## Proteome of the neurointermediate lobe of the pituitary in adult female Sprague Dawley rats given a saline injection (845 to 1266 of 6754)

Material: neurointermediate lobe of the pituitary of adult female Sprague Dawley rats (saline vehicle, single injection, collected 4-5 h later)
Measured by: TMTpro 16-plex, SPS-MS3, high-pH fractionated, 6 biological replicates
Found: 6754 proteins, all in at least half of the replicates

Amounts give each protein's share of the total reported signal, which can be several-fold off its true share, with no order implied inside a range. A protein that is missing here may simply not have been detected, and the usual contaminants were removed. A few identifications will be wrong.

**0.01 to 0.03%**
A1bg Alpha-1B-glycoprotein [Q9EPH1]
Abcb7 Iron-sulfur clusters transporter ABCB7, mitochondrial [A0A0G2K866]
Abcd3 ATP-binding cassette sub-family D member 3 [A0A8I5ZN14]
Acad9 Complex I assembly factor ACAD9, mitochondrial [B1WC61]
Acin1 Apoptotic chromatin condensation inducer 1 [A0A8I5Y5F2]
Adam23 ADAM metallopeptidase domain 23 [D3ZT36]
Add1 Alpha-adducin [D3ZZ99]
Add2 Beta-adducin [Q05764]
Adss Adenylosuccinate synthetase isozyme 2 [D4AEP0]
Ago2 Eukaryotic translation initiation factor 2C, 2, isoform CRA_b [A0A8I6ANG4]
Agt Angiotensinogen [P01015]
Aldh3a1 Aldehyde dehydrogenase, dimeric NADP-preferring [P11883]
Ank1 Ankyrin 1 [A0A8I5ZJ94]
Ank3 Ankyrin-3 [A0A8I6GG13]
Anp32a Acidic leucine-rich nuclear phosphoprotein 32 family member A [P49911]
Anxa11 Annexin A11 [F7FLB7]
Ap1m1 AP-1 complex subunit mu-1 [Q32Q06]
Ap3m1 AP-3 complex subunit mu-1 [P53676]
Appl1 Adaptor protein, phosphotyrosine-interacting with PH domain and leucine zipper 1 [D3ZWA8]
Arhgap35 Rho GTPase-activating protein 35 [P81128]
Arvcf Splicing regulator ARVCF [B4F7F3]
Asns Asparagine synthetase [glutamine-hydrolyzing] [P49088]
Asrgl1 Isoaspartyl peptidase/L-asparaginase [Q8VI04]
Ass1 Argininosuccinate synthase [P09034]
Atg7 Ubiquitin-like modifier-activating enzyme ATG7 [A0A8I6G565]
Atl3 Atlastin-3 [A0A8I6AEN1]
Atp13a1 Endoplasmic reticulum transmembrane helix translocase [G3V7I3]
Atp2b4 Plasma membrane calcium-transporting ATPase 4 [Q64542]
Atp5mg ATP synthase F(0) complex subunit g, mitochondrial [Q6PDU7]
Atp5po ATP synthase peripheral stalk subunit OSCP, mitochondrial [Q06647]
Atp8a2 ATPase phospholipid-transporting 8A2 [A0A8I6A3Z6]
Bag5 BAG family molecular chaperone regulator 5 [Q5QJC9]
Bcam Basal cell adhesion molecule [Q9ESS6]
Bin1 Myc box-dependent-interacting protein 1 [O08839]
Birc6 Baculoviral IAP repeat-containing 6 [A0A0G2JZ53]
Blmh Bleomycin hydrolase [F7ESX4]
Blvra Biliverdin reductase A [P46844]
Blvrb Biliverdin reductase B [B5DF65]
Bpnt1 3'(2'),5'-bisphosphate nucleotidase 1 [A0A0G2K0V3]
C5 Complement C5 [A0A8I5ZDN9]
C9 Complement component C9 [Q62930]
Ca2 Carbonic anhydrase 2 [P27139]
Cacybp Calcyclin-binding protein [Q6AYK6]
Cadps2 Calcium-dependent secretion activator 2 [A0A8I6ASE4]
Calu Calumenin [G3V6S3]
Camk1 Calcium/calmodulin-dependent protein kinase type 1 [Q63450]
Camk2b Calcium/calmodulin-dependent protein kinase [F1LNI8]
Camk2d Calcium/calmodulin-dependent protein kinase type II subunit delta [P15791]
Capn2 Calpain-2 catalytic subunit [A0A8I5Y510]
Cars Cysteine--tRNA ligase [G3V9K0]
Cartpt Cocaine- and amphetamine-regulated transcript protein [P49192]
Cask Peripheral plasma membrane protein CASK [A0A8I6APQ1]
Cavin1 Caveolae-associated protein 1 [P85125]
Cbx3 Chromobox 3 [Q5RJK5]
Cdc37 Hsp90 co-chaperone Cdc37 [A0A8I5Y0C0]
Cdc42bpa Serine/threonine-protein kinase MRCK alpha [A0A8I6AWL9]
Cdh2 Cadherin-2 [G3V803]
Ces1d Carboxylic ester hydrolase [A0A0G2JY66]
Cfi Complement factor I [A0A8I6AAQ9]
Cfl2 Cofilin 2 [M0RC65]
Chordc1 Cysteine and histidine-rich domain-containing protein 1 [D4A4T9]
Cisd1 CDGSH iron-sulfur domain-containing protein 1 [B0K020]
Clasp2 CLIP-associating protein 2 [A0A8I6AMK8]
Clic1 Chloride intracellular channel protein 1 [Q6MG61]
Clic4 Chloride intracellular channel protein [G3V8C4]
Clip1 CAP-Gly domain-containing linker protein 1 [A0A8I6AKB1]
Clybl Citramalyl-CoA lyase, mitochondrial [A0A8I6B1P6]
Cmas N-acylneuraminate cytidylyltransferase [Q5M963]
Cnot1 CCR4-NOT transcription complex, subunit 1 [G3V7M0]
Cnp 2',3'-cyclic-nucleotide 3'-phosphodiesterase [P13233]
Cntnap2 Contactin-associated protein 2 [A0A8I6GH02]
Cntnap4 Contactin associated protein 4 (Predicted) [F1M3J7]
Cops4 COP9 signalosome complex subunit 4 [Q68FS2]
Coro1c Coronin 1C [A0A8I6ANC4]
Cox4i1 Cytochrome c oxidase subunit 4 isoform 1, mitochondrial [A0A8I5ZUV1]
Cpd Carboxypeptidase D [F1LPC6]
Cpne7 Copine-7 [H1UBN0]
Cpt1a Carnitine O-palmitoyltransferase 1, liver isoform [P32198]
Crk Adapter molecule crk [Q63768]
Crot Carnitine O-octanoyltransferase [Q6GMN6]
Csnk2a1 Casein kinase II subunit alpha [P19139]
Cst3 Cystatin-C [P14841]
Ctsa Cathepsin A [A0A8I6ARV9]
Cttn Src substrate cortactin [D3ZGE6]
Dag1 Dystroglycan 1 [F1M8K0]
Dars1 Aspartate--tRNA ligase, cytoplasmic [P15178]
Dchs1 Protocadherin-16 [D4ACX8]
Dclk1 Serine/threonine-protein kinase DCLK1 [A0A8I5ZWQ8]
Dcps CMP-N-acetylneuraminate-beta-galactosamide-alpha-2,3-sialyltransferase 4 [A0A8J8XPQ6]
Dctn4 Dynactin subunit 4 [A0A8I6A638]
Ddx19a DEAD-box helicase 19A [A0A8J8Y6U2]
Ddx21 Nucleolar RNA helicase 2 [Q3B8Q1]
Ddx23 RNA helicase [G3V9M1]
Ddx3x DEAD box helicase 3, X-linked [D4ADE8]
Ddx6 RNA helicase [D3ZD73]
Dhtkd1 2-oxoadipate dehydrogenase complex component E1 [Q4KLP0]
Dmxl1 Dmx-like 1 [A0A8I6A9G2]
Dnajc3 DnaJ homolog subfamily C member 3 [A0A1W2Q6P6]
Dock9 Dedicator of cytokinesis protein 9 [F1LSM8]
Dync1i2 Cytoplasmic dynein 1 intermediate chain 2 [Q6AZ35]
Dynll2 Dynein light chain 2, cytoplasmic [Q78P75]
Dysf Dysferlin [A0A0G2K7B6]
Ech1 Delta(3,5)-Delta(2,4)-dienoyl-CoA isomerase, mitochondrial [Q62651]
Eif2s1 Eukaryotic translation initiation factor 2 subunit 1 [P68101]
Eif2s2 Eukaryotic translation initiation factor 2 subunit beta [Q6P685]
Eif3c Eukaryotic translation initiation factor 3 subunit C [B5DFC8]
Eif3d Eukaryotic translation initiation factor 3 subunit D [Q6AYK8]
Eif3e Eukaryotic translation initiation factor 3 subunit E [Q641X8]
Eif3h Eukaryotic translation initiation factor 3 subunit H [Q6P9U8]
Eif3l Eukaryotic translation initiation factor 3, subunit L [A0A8I5ZLD0]
Eif4a3 Eukaryotic initiation factor 4A-III [Q3B8Q2]
Eif4g3 Eukaryotic translation initiation factor 4 gamma, 3 [A0A8I6AMY8]
Eif5b Eukaryotic translation initiation factor 5B [B2GUV7]
Elapor1 Endosome-lysosome associated apoptosis and autophagy regulator 1 [F1MAB2]
Enpep Aminopeptidase [A0A0G2JTI8]
Epcam Epithelial cell adhesion molecule [O55159]
Erap1 Endoplasmic reticulum aminopeptidase 1 [Q9JJ22]
Ero1a ERO1-like protein alpha [Q8R4A1]
Erp44 [Q5VLR5]
Esd S-formylglutathione hydrolase [B0BNE5]
Esyt2 Extended synaptotagmin 2 [A0A8I6A660]
Etf1 Eukaryotic peptide chain release factor subunit 1 [Q5U2Q7]
Etfdh Electron transfer flavoprotein-ubiquinone oxidoreductase, mitochondrial [A0A8I5Y801]
Etl4 Enhancer trap locus 4 [A0A8I5YBN1]
Exoc2 Exocyst complex component 2 [A0A0G2K166]
Exoc5 Exocyst complex component 5 [P97878]
Exoc7 Exocyst complex component 7 [A0A8I5ZMD7]
Exoc8 Exocyst complex component 8 [O54924]
F2 Prothrombin [G3V843]
Fabp5 Fatty acid-binding protein 5 [P55053]
Fam49b CYFIP-related Rac1 interactor B [A0A0G2JXI6]
Farsb Phenylalanine--tRNA ligase beta subunit [Q68FT7]
Fat3 Protocadherin Fat 3 [A0A8I6AQQ4]
Fgg Fibrinogen gamma chain [P02680]
Fkbp5 FKBP prolyl isomerase 5 [A0A8I5ZX46]
Flii FLII, actin-remodeling protein [F7F0E5]
Flot1 Flotillin-1 [Q9Z1E1]
Fscn1 Fascin [A0A8I6AK10]
Fstl1 Follistatin-related protein 1 [A0A8I5XW94]
Gaa Lysosomal alpha-glucosidase [Q6P7A9]
Galnt2 Polypeptide N-acetylgalactosaminyltransferase 2 [A0A8I5Y554]
Gapvd1 GTPase-activating protein and VPS9 domains 1 [D4A022]
Gbe1 1,4-alpha-glucan branching enzyme [A0A0G2JTB2]
Gcc2 GRIP and coiled-coil domain-containing protein 2 [D3ZZL9]
Gfm1 Elongation factor G, mitochondrial [Q07803]
Gfpt1 Glutamine--fructose-6-phosphate aminotransferase [isomerizing] 1 [P82808]
Gja1 Gap junction alpha-1 protein [P08050]
Glul Glutamine synthetase [P09606]
Gna13 Guanine nucleotide-binding protein subunit alpha-13 [Q6Q7Y5]
Gnai2 Guanine nucleotide-binding protein G(i) subunit alpha-2 [P04897]
Gnaq Guanine nucleotide binding protein, alpha q polypeptide, isoform CRA_a [A0A8I6AJ23]
Gpx1 Glutathione peroxidase 1 [P04041]
Grn Granulin, isoform CRA_c [G3V8V1]
Grpel1 GrpE protein homolog 1, mitochondrial [A0A8I6AMG9]
Gsr Glutathione reductase [A0A8I6A0A3]
Gstk1 Glutathione S-transferase kappa 1 [P24473]
Gsto1 Glutathione S-transferase omega-1 [Q9Z339]
Gstz1 Maleylacetoacetate isomerase [P57113]
Gucy1b1 Guanylate cyclase soluble subunit beta-1 [P20595]
H1-5 Histone H1.5 [D3ZBN0]
H3-3b Histone H3.3 [P84245]
Hdac6 Histone deacetylase 6 [A0A0G2QC41]
Hdgf Hepatoma-derived growth factor [F1LPC7]
Heatr5b HEAT repeat-containing 5B [A0A8I6GJQ5]
Hibadh 3-hydroxyisobutyrate dehydrogenase, mitochondrial [A0A8I5ZVQ3]
Hnrnpdl Heterogeneous nuclear ribonucleoprotein D-like [A0A8I6G5P1]
Hook3 Hook microtubule-tethering protein 3 [A0A8I5ZWS4]
Hsd17b4 Peroxisomal multifunctional enzyme type 2 [P97852]
Hsdl2 Hydroxysteroid dehydrogenase-like protein 2 [Q4V8F9]
Hspa13 Heat shock 70 kDa protein 13 [O35162]
Hspb1 Heat shock protein beta-1 [P42930]
Ica1 Islet cell autoantigen 1 [Q63054]
Ighe Immunoglobulin heavy constant epsilon [A0A8I6APC0]
Ilf2 Interleukin enhancer-binding factor 2 [A0A8I6GKM0]
Impdh2 Inosine-5'-monophosphate dehydrogenase 2 [E9PU28]
Inhca Similar to RIKEN cDNA 1300017J02 [A0A8I6AEF9]
Inpp1 Inositol polyphosphate-1-phosphatase [F7FA04]
Iqgap2 IQ motif-containing GTPase-activating protein 2 [A0A8I6AM38]
Itfg1 Itfg1 protein [Q5U355]
Itgav Integrin subunit alpha V [F1LZX9]
Itgb1 Integrin beta-1 [A0A8I6GKJ1]
Itpa Inosine triphosphate pyrophosphatase [D3ZW55]
Kars1 Lysyl-tRNA synthetase [A0A8I5ZPX4]
Kctd12 Potassium channel tetramerization domain-containing 12 [A0A8I5Y7I2]
Khsrp Far upstream element-binding protein 2 [M0R961]
Klc2 Kinesin light chain 2 [F7ET11]
Lamb2 Laminin subunit beta-2 [P15800]
Lap3 Cytosol aminopeptidase [Q68FS4]
Lgi3 Leucine-rich repeat LGI family, member 3 [D3ZN61]
LOC103690031 Sterile alpha motif domain-containing protein 9-like [A0A0G2JVT8]
LOC103690070 Coxsackie virus and adenovirus receptor-like 1 [G3V9H2]
LOC103692171 Mannosyl-oligosaccharide glucosidase [A0A0G2K8S6]
LOC108349606 60S ribosomal protein L7a [D3ZU22]
LOC120097335 High mobility group nucleosome-binding domain-containing protein 5-like [A0A8I5ZU29]
LOC299282 Serine protease inhibitor A3N [A0A0G2KB85]
Lrrc47 Leucine-rich repeat-containing 47 [F1LT49]
Lsamp Limbic system-associated membrane protein [A0A8I6ASN4]
Ltbp1 Latent-transforming growth factor beta-binding protein 1 [A0A8I6AA33]
Macroh2a1 Core histone macro-H2A.1 [Q02874]
Manf Mesencephalic astrocyte-derived neurotrophic factor [P0C5H9]
Mapre1 Microtubule-associated protein RP/EB family member 1 [A0A8I6GM28]
Mapre3 Microtubule-associated protein RP/EB family member 3 [Q5XIT1]
Me3 Malic enzyme 3 [A0A8I6AK15]
Metap2 Methionine aminopeptidase 2 [A0A8I6A902]
Mink1 Misshapen-like kinase 1 [F1LN69]
Minpp1 Multiple inositol polyphosphate phosphatase 1 [G3V7H2]
Mmut Methylmalonyl-CoA mutase [A0A8I6A0B2]
Mprip Myosin phosphatase Rho-interacting protein [A0A0G2JUR5]
Mrc2 C-type mannose receptor 2 [F1LMA7]
Mri1 Methylthioribose-1-phosphate isomerase [Q5HZE4]
Mrps31 Small ribosomal subunit protein mS31 [B0BN56]
Msi2 Musashi RNA-binding protein 2 [A0A8I6AQW7]
Mt-co2 Cytochrome c oxidase subunit 2 [P00406]
Mthfd1l Formate--tetrahydrofolate ligase [B2GUZ3]
Mtrex Mtr4 exosome RNA helicase [A0A8I5ZN47]
Myef2 Myelin expression factor 2 [A0A0G2K402]
Myl6 Myl6 protein [B2GV99]
Mylk Myosin light chain kinase [A0A8I6A5J5]
Myo18a Unconventional myosin-XVIIIa [A0A8I6A2X3]
Myo1d Unconventional myosin-Id [A0A8I6GJN3]
Myo1e Unconventional myosin-Ie [Q63356]
Naga Alpha-N-acetylgalactosaminidase [Q66H12]
Nampt Nicotinamide phosphoribosyltransferase [A0A8I6GMC5]
Nap1l5 Nucleosome assembly protein 1-like 5 [Q5PPG6]
Nars Asparaginyl-tRNA synthetase 1 [A0A0G2JUE7]
Ndrg1 Protein NDRG1 [Q6JE36]
Ndufa5 NADH dehydrogenase [ubiquinone] 1 alpha subcomplex subunit 5 [Q63362]
Ndufa6 NADH dehydrogenase [ubiquinone] 1 alpha subcomplex subunit 6 [D4A3V2]
Ndufab1 Acyl carrier protein [D3ZF13]
Ndufs2 NADH dehydrogenase [ubiquinone] iron-sulfur protein 2, mitochondrial [Q641Y2]
Ndufv3 NADH dehydrogenase [ubiquinone] flavoprotein 3, mitochondrial [G3V644]
Nebl [A0A146J2K6]
Nedd8 [A0A8I6AG01]
Nek9 NIMA-related kinase 9 [A0A8I6AQL7]
Nenf Neudesin [Q6IUR5]
Nfasc Neurofascin [P97685]
Nhlrc2 NHL repeat-containing 2 [A0A8I6APX7]
Nit2 Omega-amidase NIT2 [A0A8I5ZM02]
Nln Neurolysin, mitochondrial [P42676]
Nolc1 Nucleolar and coiled-body phosphoprotein 1 [P41777]
Nop56 NOP56 ribonucleoprotein [Q4KLK7]
Nrdc Nardilysin [A0A8I6GH79]
Nup93 Nuclear pore complex protein Nup93 [Q66HC5]
Nutf2 Nuclear transport factor 2 [P61972]
Ocrl Phosphoinositide 5-phosphatase [R9PXS2]
Oga Protein O-GlcNAcase [A0A8I6AAH5]
Ogdhl 2-oxoglutarate dehydrogenase-like, mitochondrial [D3ZQD3]
Osbp Oxysterol-binding protein [D4A9D8]
Oxct1 Succinyl-CoA:3-ketoacid coenzyme A transferase 1, mitochondrial [A0A8I6A9X8]
Pacsin1 Protein kinase C and casein kinase substrate in neurons protein 1 [Q9Z0W5]
Palm Paralemmin-1 [A0A8I6AUR8]
Parp12 Poly (ADP-ribose) polymerase family, member 12 [D4A3V3]
Parp9 Poly (ADP-ribose) polymerase family, member 9 [A0A8I5ZMQ5]
Pcbp2 Pcbp2 protein [Q6AYU2]
Pck2 Phosphoenolpyruvate carboxykinase (GTP) [F1LQJ7]
Pcp4 Calmodulin regulator protein PCP4 [P63055]
Pcsk5 Proprotein convertase subtilisin/kexin type 5 [A0A8I6AKB3]
Pdha1 Pyruvate dehydrogenase E1 component subunit alpha, somatic form, mitochondrial [A0A8I6GKV6]
Pdhb Pyruvate dehydrogenase E1 component subunit beta, mitochondrial [A0A8I6A8K3]
Pdxdc1 Pyridoxal-dependent decarboxylase domain-containing 1 [G3V6B0]
Pdyn Proenkephalin-B [F1M7S3]
Pea15 Astrocytic phosphoprotein PEA-15 [Q5U318]
Pfn2 Profilin [D3ZDU5]
Pgm2 Phosphoglucomutase 2 [F7FLB2]
Pgm3 Phosphoacetylglucosamine mutase [B2RYN0]
Phb2 Prohibitin-2 [Q5XIH7]
Pip4k2b Phosphatidylinositol 5-phosphate 4-kinase type-2 beta [O88377]
Pir Pirin [A0A8I5ZXG1]
Pitpna Phosphatidylinositol transfer protein alpha isoform [P16446]
Plcb1 1-phosphatidylinositol 4,5-bisphosphate phosphodiesterase beta-1 [P10687]
Plcl1 Inactive phospholipase C-like protein 1 [Q62688]
Plpbp Pyridoxal phosphate homeostasis protein [D3ZCA0]
Pmpca Mitochondrial-processing peptidase subunit alpha [P20069]
Pnpt1 Polyribonucleotide nucleotidyltransferase [G3V6G7]
Ppfia1 PTPRF-interacting protein alpha 1 [A0A1B0GWS0]
Ppl Periplakin [D4A5T8]
Ppm1a Protein phosphatase 1A [P20650]
Ppm1b Protein phosphatase 1B [P35815]
Ppp1cb Serine/threonine-protein phosphatase PP1-beta catalytic subunit [A0A8I6ABP0]
Ppp1r12a Protein phosphatase 1 regulatory subunit 12A [Q10728]
Ppp1r7 Protein phosphatase 1 regulatory subunit 7 [Q5HZV9]
Ppp2r2a Serine/threonine-protein phosphatase 2A 55 kDa regulatory subunit B alpha isoform [P36876]
Ppp2r5d Protein phosphatase 2, regulatory subunit B', delta [A0A8I6A6K6]
Prex1 Phosphatidylinositol-3,4,5-trisphosphate-dependent Rac exchange factor 1 [A0A8I6GLR6]
Prkar1b cAMP-dependent protein kinase type I-beta regulatory subunit [P81377]
Prkar2b cAMP-dependent protein kinase type II-beta regulatory subunit [P12369]
Prmt1 Protein arginine N-methyltransferase 1 [A0A8I6GM37]
Prmt5 Protein arginine N-methyltransferase 5 [D4A0E8]
Prpsap2 Phosphoribosyl pyrophosphate synthase-associated protein 2 [O08618]
Prune2 Protein prune homolog 2 [A0A8I6ADU8]
Psma2 Proteasome subunit alpha type-2 [P17220]
Psma3 Proteasome subunit alpha type-3 [P18422]
Psma5 Proteasome subunit alpha type [Q6P9V6]
Psma6 Proteasome subunit alpha type-6 [P60901]
Psmb4 Proteasome subunit beta [G3V8U9]
Psmb7 Proteasome subunit beta type-7 [Q9JHW0]
Psmc4 26S proteasome regulatory subunit 6B [Q63570]
Psmd13 26S proteasome non-ATPase regulatory subunit 13 [B0BN93]
Psmd6 Proteasome 26S subunit, non-ATPase 6 [F7FGV7]
Ptk7 Protein tyrosine kinase 7 [A0A8I6AKN3]
Ptpa Protein phosphatase 2 phosphatase activator [F7FF51]
Ptpn23 Tyrosine-protein phosphatase non-receptor type 23 [F1M951]
Ptprd Protein tyrosine phosphatase, receptor type, D [A0A8I6A1V1]
Puf60 Poly(U)-binding-splicing factor PUF60 [A0A8I5ZME8]
Qars1 Glutamine--tRNA ligase [Q66H61]
Rab11b Ras-related protein Rab-11B [O35509]
Rab18 Ras-related protein Rab-18 [Q5EB77]
Rab3c Ras-related protein Rab-3C [P62824]
Rab5b RAB5B, member RAS oncogene family [A0A8I6AII6]
Rabep1 Rab GTPase-binding effector protein 1 [O35550]
Rabep2 Rab GTPase-binding effector protein 2 [Q5EBC7]
Rabgap1 G protein-coupled receptor 21 (Predicted), isoform CRA_a [A0A8I5Y656]
Rabggta Geranylgeranyl transferase type-2 subunit alpha [Q08602]
Rabl6 RAB, member RAS oncogene family-like 6 [D3ZKQ4]
Rala Ras-related protein Ral-A [P63322]
Ran GTP-binding nuclear protein Ran [P62828]
Rasa1 RAS p21 protein activator 1, isoform CRA_c [G3V9H0]
RGD1564606 Similar to 60S ribosomal protein L23a [F1LT35]
Rnmt mRNA cap guanine-N(7) methyltransferase [Q5U2U7]
Rnpep Aminopeptidase B [O09175]
Ro60 Ro60, Y RNA-binding protein [D3ZRN5]
Rpl14 Large ribosomal subunit protein eL14 [Q63507]
Rpl17 Large ribosomal subunit protein uL22 [P24049]
Rpl30 Large ribosomal subunit protein eL30 [P62890]
Rpl5 Large ribosomal subunit protein uL18 [P09895]
Rpl6 Large ribosomal subunit protein eL6 [P21533]
Rplp2 Large ribosomal subunit protein P2 [P02401]
Rps13 Small ribosomal subunit protein uS15 [P62278]
Rps15a Small ribosomal subunit protein uS8 [P62246]
Rps6 Small ribosomal subunit protein eS6 [P62755]
Rps6ka2 Ribosomal protein S6 kinase A2 [A0A8I6AWJ2]
Rpsa Small ribosomal subunit protein uS2 [P38983]
Rsu1 RCG55799, isoform CRA_a [D4A8F2]
Ruvbl2 RuvB-like helicase [G3V8T5]
Sae1 SUMO-activating enzyme subunit 1 [Q6AXQ0]
Scamp1 Secretory carrier-associated membrane protein 1 [P56603]
Scgn Secretagogin [F1LN07]
Scn2a Sodium channel protein type 2 subunit alpha [P04775]
Scpep1 Retinoid-inducible serine carboxypeptidase [Q920A6]
Scrn1 Secernin-1 [Q6AY84]
Sdf4 45 kDa calcium-binding protein [A0A8I6GL63]
Sec16a SEC16 homolog A, endoplasmic reticulum export factor [A0A8I5ZTA3]
Sec23a Protein transport protein SEC23 [A0A0G2JZM2]
Sec23b Protein transport protein SEC23 [D3ZCT7]
Sec24b SEC24 homolog B, COPII coat complex component [D3ZW15]
Sec24d SEC24 homolog D, COPII coat complex component [G3V9S9]
Selenbp1 Methanethiol oxidase [F1LRJ9]
Sept6 Septin [A0A0U1RRT8]
Serping1 Plasma protease C1 inhibitor [Q6P734]
Sh3bgrl SH3 domain-binding glutamate-rich protein-like [A0A8I6GHH3]
Sh3gl3 Endophilin-A3 [O35180]
Sh3glb1 Endophilin-B1 [A0A8I6AKY2]
Sh3glb2 Endophilin-B2 [A0A8I6GHN4]
Sh3kbp1 SH3 domain-containing kinase-binding protein 1 [M0RBZ7]
Sil1 Nucleotide exchange factor SIL1 [A0A8I6AT30]
Slc1a3 Amino acid transporter [A0A0G2KAS7]
Slc25a11 Mitochondrial 2-oxoglutarate/malate carrier protein [G3V6H5]
Slc3a2 Amino acid transporter heavy chain SLC3A2 [Q794F9]
Slc4a2 Anion exchange protein 2 [P23347]
Slc6a17 Sodium-dependent neutral amino acid transporter SLC6A17 [P31662]
Smarca2 SWI/SNF-related, matrix-associated, actin-dependent regulator of chromatin, subfamily a, member 2 [E9PTG1]
Snap25 Synaptosomal-associated protein 25 [P60881]
Sntb2 Syntrophin, beta 2 [D3ZMX6]
Snx6 Sorting nexin 6 [F7FPM8]
Spag9 Sperm-associated antigen 9 [E9PSJ4]
Sptbn2 Spectrin beta chain, non-erythrocytic 2 [A0A8I6A0L7]
Srcin1 SRC kinase-signaling inhibitor 1 [A0A8I6AKG9]
Srpra SRP receptor subunit alpha [F7F875]
Srrm2 Serine/arginine repetitive matrix 2 [A0A8I6A0A2]
Srsf1 Serine and arginine-rich-splicing factor 1 [A0A8I6GMR8]
Stam Signal transducing adaptor molecule [B5DF55]
Stat3 Signal transducer and activator of transcription 3 [A0A8I6GJJ3]
Stk39 STE20/SPS1-related proline-alanine-rich protein kinase [O88506]
Sugt1 Protein SGT1 homolog [A0A8I5ZN09]
Supt16h FACT complex subunit [D4A4J0]
Supt5h SPT5 homolog, DSIF elongation factor subunit [A0A8I5ZR84]
Susd2 Sushi domain-containing 2 [A0A0G2K0Q8]
Syap1 Synapse associated protein 1 [F7F350]
Synm RCG24674, isoform CRA_b [G3V9G5]
Tagln Transgelin [P31232]
Tagln2 Transgelin-2 [A0A8I5ZRB4]
Tas1r2 Taste receptor type 1 member 2 [A0A8I5YBT1]
Tgfbi Transforming growth factor-beta-induced protein ig-h3 [D4A8G5]
Tgm2 Protein-glutamine gamma-glutamyltransferase 2 [A0A8I6GAT6]
Thumpd1 THUMP domain-containing 1 [Q5M943]
Timp2 Metalloproteinase inhibitor 2 [P30121]
Tjp2 Tight junction protein 2 [A0A8I6ALD4]
Tmx3 Thioredoxin-related transmembrane protein 3 [A0A8I6ARW7]
Tnks1bp1 Tankyrase 1-binding protein 1 [D3ZF26]
Tnpo1 Transportin 1 [A0A8I6AG33]
Tnr Tenascin R, isoform CRA_b [F1LQ63]
Tom1l2 Target of myb1-like 2 membrane-trafficking protein [A0A8I6A1X4]
Top1 DNA topoisomerase 1 [Q9WUL0]
Trap1 Heat shock protein 75 kDa, mitochondrial [Q5XHZ0]
Trappc11 Trafficking protein particle complex subunit 11 [D3ZHI8]
Trio Triple functional domain protein [A0A8I6AS57]
Ttgn1 Trans-Golgi network integral membrane protein TGN38 [P19814]
Twf1 Twinfilin-1 [Q5RJR2]
Txnl1 Thioredoxin-like protein 1 [A0A0G2K737]
Uba3 NEDD8-activating enzyme E1 catalytic subunit [A0A8I5Y925]
Ubap2l Ubiquitin-associated protein 2-like [A0A8I5ZUK2]
Ube2o Ubiquitin-conjugating enzyme E2O [A0A8I6A0W6]
Ubqln1 Ubiquilin 1, isoform CRA_b [A0A140TAI1]
Ubr1 Ubiquitin protein ligase E3 component n-recognin 1 [A0A8I5ZZN6]
Uchl3 Ubiquitin carboxyl-terminal hydrolase isozyme L3 [Q91Y78]
Ufl1 E3 UFM1-protein ligase 1 [B2GV24]
Unc45a Protein unc-45 homolog A [A0A8I6AVB1]
Uqcrc2 Cytochrome b-c1 complex subunit 2, mitochondrial [A0A8I6A888]
Usp15 Ubiquitin carboxyl-terminal hydrolase [A0A0G2K1U1]
Vapa Vesicle-associated membrane protein-associated protein A [Q9Z270]
Vcpip1 Deubiquitinating protein VCPIP1 [Q8CF97]
Vgf Neurosecretory protein VGF [P20156]
Vps26b Similar to Vacuolar protein sorting 26 homolog (VPS26 protein homolog), isoform CRA_a [B1WBS4]
Vps33b Vacuolar protein sorting-associated protein 33B [Q63616]
Vps4a Vacuolar protein sorting-associated protein 4A [Q793F9]
Vsnl1 Visinin-like protein 1 [P62762]
Washc2 WASH complex subunit 2 [Q80X08]
Wdr11 WD repeat domain 11 [D3Z9L5]
Xpo5 Exportin 5 [A0A8I6AKL8]
Xpo7 Exportin 7 [F1LQM9]
Xrcc5 X-ray repair cross-complementing protein 5 [G3V817]
Ywhah 14-3-3 protein eta [P68511]